Homo sapiens ITPKB – Inositol-trisphosphate 3-kinase B

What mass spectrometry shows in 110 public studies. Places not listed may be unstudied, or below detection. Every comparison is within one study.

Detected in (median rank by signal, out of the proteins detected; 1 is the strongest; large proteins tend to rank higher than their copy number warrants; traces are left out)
- K029A cells: rank 620 of 6600 (1 study)
- temporal lobe: rank 720 of 3800 (1 study)
- UPMD2 cells: rank 730 of 3200 (1 study)
- parietal cortex: rank 800 of 3700 (1 study)
- 92-1 cells: rank 900 of 2900 (1 study)
- medulla oblongata: rank 960 of 2900 (1 study)
- MEL202 R625G-DEG cells: rank 1700 of 7900 (1 study)
- UPMM2 cells: rank 1100 of 3000 (1 study)
- MNT-1 cells: rank 1600 of 5800 (2 studies, 1500 to 1700)
- CD3+ T cells: rank 1200 of 3100 (1 study)
- frontal cortex: rank 1600 of 5300 (2 studies, 1100 to 2100)
- brainstem: rank 1500 of 4000 (1 study)
- RC-K8 cells: rank 2100 of 7800 (1 study)
- iPSC-derived retinal pigment epithelium: rank 2100 of 7600 (1 study)
- blood platelets: rank 1400 of 3700 (2 studies, 1300 to 1600)
- melanoma: rank 2100 of 7300 (1 study)
- platelets: rank 1500 of 3500 (4 studies, 1100 to 2000)
- iPSC-derived astrocytes (Homo sapiens with JC polyomavirus): rank 2200 of 7600 (1 study)
- head and neck squamous cell carcinoma tumor: rank 2600 of 9200 (1 study)
- UPMM3 cells: rank 1600 of 3200 (1 study)
- cortical organoids: rank 2100 of 4800 (1 study)
- white matter: rank 2200 of 5200 (2 studies, 1800 to 2600)
- THP-1 macrophages (Homo sapiens with Vaccinia virus): rank 2600 of 7200 (1 study)
- SK-MEL-28 cells: rank 3300 of 11000 (1 study)
- glioblastoma tumor: rank 1900 of 3100 (1 study)
- olfactory bulb: rank 1900 of 3000 (2 studies, 1900 to 2000)
- hippocampus: rank 2300 of 4200 (3 studies, 2200 to 2300)
- occipital cortex: rank 2200 of 3800 (1 study)
- Purkinje cells: rank 2100 of 3400 (1 study)
- naive T cells: rank 2700 of 5400 (1 study)
- substantia nigra: rank 2600 of 5000 (2 studies, 2000 to 3200)
- entorhinal cortex: rank 2600 of 4800 (1 study)
- CA1 region of hippocampus: rank 2700 of 5300 (1 study)
- diffuse intrinsic pontine glioma cells: rank 2200 of 3300 (1 study)
- SK-MEL-239 cells: rank 2600 of 4700 (1 study)
- memory T cells: rank 2900 of 5500 (1 study)
- cardiac endothelial cells: rank 3600 of 8400 (1 study)
- brain: rank 2900 of 5100 (3 studies, 1500 to 3500)
- SaOS-2 cells: rank 3400 of 7000 (1 study)
- ovarian tumor: rank 3600 of 7300 (1 study)
- perirhinal cortex: rank 2900 of 4900 (1 study)
- MM.1S cells: rank 3700 of 7600 (2 studies, 2800 to 4600)
- SW480 cells: rank 4000 of 8800 (2 studies, 3000 to 5000)
- CD4+CCR6+ T cells: rank 3000 of 5000 (1 study)
- KBM-7 cells: rank 3800 of 7500 (1 study)
- iPSC-derived astrocytes: rank 3400 of 6100 (2 studies, 2700 to 4100)
- tumor: rank 3500 of 6200 (1 study)
- prostate cancer organoids: rank 3800 of 7100 (1 study)
- blastocyst: rank 3500 of 5800 (1 study)
- SH-SY5Y cells: rank 4300 of 8900 (2 studies, 3900 to 4700)
- lung endothelial cells: rank 4200 of 8500 (1 study)
- brain organoids (Homo sapiens with Oropouche virus): rank 3400 of 5200 (1 study)
- cerebral organoids: rank 3900 of 6900 (2 studies, 2400 to 5400)
- HCT116 cells: rank 4900 of 11000 (1 study)
- D283 Med cells: rank 4600 of 9600 (1 study)
- glioblastoma: rank 4400 of 8300 (2 studies, 2100 to 6600)
- blood outgrowth endothelial cells: rank 4400 of 8300 (1 study)
- differentiated neural progenitor cells: rank 3700 of 5900 (1 study)
- retinal pigment epithelium: rank 4100 of 7100 (1 study)
- peripheral blood mononuclear cells: rank 3800 of 6300 (3 studies, 2700 to 3800)
- A549 cells: rank 4100 of 7100 (2 studies, 1700 to 6400)
- urothelial cells: rank 4500 of 7500 (1 study)
- kidney endothelial cells: rank 4800 of 8500 (1 study)
- urothelial cells (Homo sapiens with BK polyomavirus): rank 4500 of 7500 (1 study)
- HUVEC: rank 4900 of 8500 (1 study)
- Jurkat cells: rank 4700 of 7700 (1 study)
- HFFF-TERT fibroblasts (Homo sapiens with Human betaherpesvirus 5): rank 4800 of 7800 (1 study)
- aortic endothelial cells: rank 5100 of 8600 (1 study)
- brain endothelial cells: rank 5000 of 8500 (1 study)
- iPSC-derived neural cells: rank 5000 of 8300 (1 study)
- lung: rank 5500 of 9800 (2 studies, 5000 to 5900)
- cultured breast cell line: rank 4600 of 6900 (1 study)
- liver endothelial cells: rank 5200 of 8400 (1 study)
- lentoid bodies: rank 5400 of 8700 (1 study)
- OCI-Ly1 cells: rank 5300 of 7900 (1 study)
- MDA-MB-468 cells: rank 6400 of 11000 (1 study)
- endothelial colony forming cells: rank 5600 of 8300 (1 study)
- LS180 cells: rank 6500 of 11000 (1 study)
- HT-1080 cells: rank 5900 of 8900 (1 study)
- prefrontal cortex: rank 5900 of 8500 (1 study)
- 1321N1 cells: rank 6700 of 11000 (1 study)
- LNCaP cells: rank 6100 of 8800 (1 study)
- Merkel cell carcinoma xenograft tumor (Homo sapiens with Mus musculus): rank 7000 of 11000 (1 study)
- Huh7 cells: rank 7500 of 11000 (1 study)

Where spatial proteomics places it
- nucleus (UniProt gives cytoplasm and cytoskeleton): NCI-H727 cells

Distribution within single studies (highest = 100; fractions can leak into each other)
- skin cancer cell lines 100, autonomic ganglia cancer cell lines 70, bone cancer cell lines 53, haematopoietic and lymphoid cancer cell lines 48, down to thyroid cancer cells 17
- T47D cells 100, HCC1419 cells 72, MDA-MB-157 cells 64, MCF7 cells 60, down to BT-20 cells 41
- MDA-MB-453 cells 100, HCC2157 cells 100, SUM185PE cells 60, HCC1599 cells 52, down to BT-549 cells 33
- SK-MEL-3 cells 100, G-361 cells 100, SH-4 cells 69, SK-MEL-1 cells 25, down to RPMI-7951 cells 10
- COG-LL-402h cells 100, TALL-104 cells 96, CCRF-CEM cells 89, MOLT-16 cells 84, down to TANOUE cells 32

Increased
- semantic dementia vs non-demented controls [laser-capture microdissected dentate gyrus of human hippocampus]: 1.8-fold (n=15)
- YRDC knockdown vs control knockdown, both in high threonine medium [human GSC456 glioblastoma stem cells]: 1.4-fold (n=4)
- hypoxia (1% O2, 1 week) vs normoxia (21% O2) [human HEK293 wild-type cells]: 1.7-fold (n=3)
- serum starvation (0.01% FBS, 1 day) vs complete medium [proliferative early-passage human IMR90 lung fibroblasts]: 1.8-fold (n=3)
- passage 0 vs day 17 of differentiation [human induced pluripotent stem cells differentiated into keratinocytes in culture]: 1.8-fold (n=5)
- long-term estrogen-deprived (LTED) cells in their own estrogen-free medium vs parental cells in normal medium [human MCF7 breast cancer cells]: quantified only in LTED (n=3)
- tamoxifen-resistant (TAMR) cells with 4-hydroxytamoxifen vs parental cells in normal medium [human MCF7 breast cancer cells]: quantified only in TAMR (n=3)
- ALKAL2 with lorlatinib vs ALKAL2 alone, 24 h [human NB1 neuroblastoma cells]: 1.3-fold (n=2)
- day 3 vs day 0 of neuronal induction, 2D culture [human ReNcell neural stem cells differentiated into neurons]: 1.8-fold (n=2)
- day 8 vs day 0 of neuronal induction, 2D culture [human ReNcell neural stem cells differentiated into neurons]: 2.8-fold (n=2)
- day 18 vs day 0 of neuronal induction, 2D culture [human ReNcell neural stem cells differentiated into neurons]: 3.6-fold (n=2)
- day 3 vs day 0 of neuronal induction, 3D culture [human ReNcell neural stem cells differentiated into neurons]: 1.7-fold (n=2); this study has 2 more such comparisons
- semantic dementia vs non-demented controls [laser-microdissected grey matter of temporal cortex from human post-mortem brain]: 2.7-fold (n=22)
- early-onset Alzheimer's disease vs age-matched cognitively unimpaired younger controls [post-mortem middle temporal lobe grey matter from human donors]: 2.1-fold (n=11)
- late-onset Alzheimer's disease vs age-matched cognitively unimpaired older controls [post-mortem middle temporal lobe grey matter from human donors]: 1.8-fold (n=31)
- temozolomide for 6 days vs untreated [human U251 glioblastoma cells under continuous temozolomide treatment]: 2.3-fold (n=5)
- temozolomide for 10 days vs untreated [human U251 glioblastoma cells under continuous temozolomide treatment]: 1.7-fold (n=5)

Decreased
- influenza A virus infection (18 h) vs mock [human A549 cells]: 1.7-fold (n=3)
- EBV infection (2 days) vs uninfected [primary B cells isolated from human peripheral blood and cultured]: 1.5-fold (n=3)
- EBV infection (4 days) vs uninfected [primary B cells isolated from human peripheral blood and cultured]: 2.8-fold (n=3)
- EBV infection (7 days) vs uninfected [primary B cells isolated from human peripheral blood and cultured]: 3.2-fold (n=3)
- EBV infection (14 days) vs uninfected [primary B cells isolated from human peripheral blood and cultured]: 3.6-fold (n=3)
- EBV infection (28 days) vs uninfected [primary B cells isolated from human peripheral blood and cultured]: 3-fold (n=3)
- day 7 of neuronal induction vs undifferentiated iPSCs [human iPSC-derived cells carrying doxycycline-inducible NGN2, cultured feeder-free]: 1.8-fold (n=3)
- chronic BRAF-inhibitor resistant vs parental, both DMSO-treated [human K029A melanoma cells]: 13-fold (n=3)
- DOT1L inhibitor plus EZH2 inhibitor vs DMSO [human OCI-Ly18 diffuse large B cell lymphoma cells]: 2-fold (n=4)
- hTERT and SV40 large/small T immortalization vs parental cells [human TIG-3 diploid fibroblast lines]: 1.7-fold (n=4)

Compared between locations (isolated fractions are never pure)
- density fraction 4 (endo-lysosomal-enriched EVs) vs fraction 1 (plasma membrane-enriched EVs) [extracellular vesicles isolated by density gradient from postmortem brain tissue of individuals with Alzheimer's disease]: 2.2-fold higher (n=8)

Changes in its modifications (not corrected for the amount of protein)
- S120 phosphorylation (P27987): 30 min anti-IgM stimulation vs unstimulated, both with DMSO solvent [human BL-2 Burkitt lymphoma cells]: 1.6-fold higher (n=2)
- S120 phosphorylation (P27987): 10% serum (10 min) vs untreated [human ML-1 cells]: 5.9-fold higher (n=4)
- S166 phosphorylation (P27987): 10% serum (10 min) vs untreated [human DLD-1 cells]: 1.9-fold higher (n=4)
- S166 phosphorylation (P27987): 10% serum (10 min) vs untreated [human ML-1 cells]: 2.6-fold higher (n=4)
- S174 and/or S176 phosphorylation (P27987): 10% serum (10 min) vs untreated [human cardiac myocytes (HCM) in culture]: 3.8-fold lower (n=4)
- S174 and/or S176 phosphorylation (P27987): 10% serum (10 min) vs untreated [human ML-1 cells]: 2.2-fold lower (n=4)
- S184 phosphorylation (P27987): 8 days vs 0 min of differentiation [human pluripotent stem cells differentiating into cerebral organoids]: 3.8-fold higher (n=4)
- S204 phosphorylation (P27987): 30 min anti-IgM stimulation vs unstimulated, both with DMSO solvent [human BL-2 Burkitt lymphoma cells]: 1.4-fold higher (n=2)
- S204 phosphorylation (P27987): long-term estrogen-deprived (LTED) vs parental, both serum-starved and unstimulated [human MCF7 breast cancer cells]: 4.4-fold higher (n=3)
- S204 phosphorylation (P27987): SCF (8 min) vs untreated [human skin-derived mast cells cultured from skin]: quantified only in SCF 8 min (n=3)
- S204 phosphorylation (P27987): SCF (30 min) vs untreated [human skin-derived mast cells cultured from skin]: quantified only in SCF 30 min (n=3)
- S204 phosphorylation (P27987): SCF (8 min) vs untreated [human skin-derived mast cells cultured from foreskin tissue]: quantified only in SCF 8 min (n=3)
- S204 phosphorylation (P27987): SCF (30 min) vs untreated [human skin-derived mast cells cultured from foreskin tissue]: quantified only in SCF 30 min (n=3)
- S269 phosphorylation (P27987): CRP-XL (10 µg/ml, 5 min) vs resting [washed blood platelets from healthy adult volunteers]: 2.5-fold lower (n=5)
- S43 phosphorylation (P27987): 30 min anti-IgM stimulation vs unstimulated, both with DMSO solvent [human BL-2 Burkitt lymphoma cells]: 1.8-fold higher (n=2)
- S43 phosphorylation (P27987): CRP-XL (10 µg/ml, 5 min) vs resting [washed blood platelets from healthy adult volunteers]: 3.7-fold higher (n=5)
- S43 phosphorylation (P27987): 10% serum (10 min) vs untreated [human BT-474 cells]: 2.7-fold higher (n=4)
- S43 phosphorylation (P27987): 10% serum (10 min) vs untreated [human DLD-1 cells]: 4.5-fold higher (n=4)
- S43 phosphorylation (P27987): 10% serum (10 min) vs untreated [human HaCaT cells]: 12-fold higher (n=4)
- S43 phosphorylation (P27987): Salmonella infection for 2 h vs 30 min [human HCT116 cells]: 1.7-fold lower (n=3)
- S43 phosphorylation (P27987): 10% serum (10 min) vs untreated [human ML-1 cells]: 1.6-fold higher (n=4)
- S43 phosphorylation (P27987): DYRK1B-SFB overexpression (doxycycline, 36 h) vs DYRK1B control line [human RPE1 epithelial cells]: 1.4-fold higher (n=2)
- S43 phosphorylation (P27987): SCF (8 min) vs untreated [human skin-derived mast cells cultured from skin]: quantified only in SCF 8 min (n=3)
- S43 phosphorylation (P27987): SCF (8 min) vs untreated [human skin-derived mast cells cultured from foreskin tissue]: quantified only in SCF 8 min (n=3)
- S43 phosphorylation (P27987): trametinib (1 µM, 2 h) vs DMSO [human WM239a melanoma cells stably expressing BRAF V600E]: 5.3-fold lower (n=4)
- S43 and/or S49 phosphorylation (P27987): USP7 inhibitor (2 h) vs untreated [human retinal pigment epithelial cells]: 1.6-fold higher (n=3)
- S43 and/or S49 phosphorylation (P27987): USP7 inhibitor (4 h) vs untreated [human retinal pigment epithelial cells]: 2.3-fold higher (n=2)
- S43 and/or S49 phosphorylation (P27987): okadaic acid vs untreated [human retinal pigment epithelial cells]: 1.9-fold higher (n=3)
- S440 phosphorylation (P27987): CRP-XL (10 µg/ml, 5 min) vs resting [washed blood platelets from healthy adult volunteers]: 1.9-fold lower (n=5)
- S447 phosphorylation (P27987): SCF (30 min) vs untreated [human skin-derived mast cells cultured from skin]: 2.1-fold lower (n=3)
- S447 phosphorylation (P27987): SCF (30 min) vs untreated [human skin-derived mast cells cultured from foreskin tissue]: 2.1-fold lower (n=3)
- S447 phosphorylation (P27987): additional 10% serum (10 min) vs untreated [human SU-DHL-4 cells]: 5.1-fold lower (n=4)
- S46 phosphorylation (P27987): CRP-XL (10 µg/ml, 5 min) vs resting [washed blood platelets from healthy adult volunteers]: 1.8-fold higher (n=5)
- S49 phosphorylation (P27987): 10% serum (10 min) vs untreated [human BT-474 cells]: 3.1-fold higher (n=4)
- S49 phosphorylation (P27987): 10% serum (10 min) vs untreated [human cardiac myocytes (HCM) in culture]: 19-fold higher (n=4)
- S49 phosphorylation (P27987): 10% serum (10 min) vs untreated [human DLD-1 cells]: 10-fold higher (n=4)
- S49 phosphorylation (P27987): 10% serum (10 min) vs untreated [human ML-1 cells]: 9.2-fold higher (n=4)
- S615 phosphorylation (P27987): CRP-XL (10 µg/ml, 5 min) vs resting [washed blood platelets from healthy adult volunteers]: 4.4-fold higher (n=5)
- S65 phosphorylation (P27987): additional 10% serum (10 min) vs untreated [human SU-DHL-4 cells]: 51-fold lower (n=4)
- T33 phosphorylation (P27987): 10% serum (10 min) vs untreated [human HaCaT cells]: 2-fold lower (n=4)
- T33 phosphorylation (P27987): ZNF217 knockout vs wild type [human RC-K8 lymphoma cell clones]: 2.2-fold higher (n=4)
- T33 phosphorylation (P27987): 8 days vs 0 min of differentiation [human pluripotent stem cells differentiating into cerebral organoids]: 2.4-fold higher (n=4)